Title: Dmel\CG7888, GH09436p in Drosophila melanogaster

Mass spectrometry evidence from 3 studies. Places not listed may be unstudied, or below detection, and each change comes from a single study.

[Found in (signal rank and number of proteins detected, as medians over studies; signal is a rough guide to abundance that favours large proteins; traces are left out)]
- head	no. 1100 of 5100 (2 studies, 460 to 1800)

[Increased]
- POLγ exonuclease-deficient mtDNA mutator vs tamas wild-type control, in whole third instar Drosophila melanogaster larvae: 2.7× (n=4)

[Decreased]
- heterozygous atg2 mutation vs mtDNA mutator alone, in whole third instar Drosophila melanogaster larvae: 3.5× (n=4)